**Tc00.1047053508647.110 (Archaic Translocase of outer membrane 14 kDa subunit), Trypanosoma cruzi**

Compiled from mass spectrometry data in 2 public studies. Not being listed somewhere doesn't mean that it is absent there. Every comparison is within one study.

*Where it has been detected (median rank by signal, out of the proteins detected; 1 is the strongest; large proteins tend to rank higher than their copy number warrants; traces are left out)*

cultured cells	#860 of 1900 (1 study)
cultured cells	#1000 of 1900 (1 study)
amastigotes	#2000 of 4700 (1 study)
trypomastigotes	#2000 of 3400 (1 study)

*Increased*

amastigote vs epimastigote stage, in Trypanosoma cruzi CL Brener parasites: 5.7× (n=8)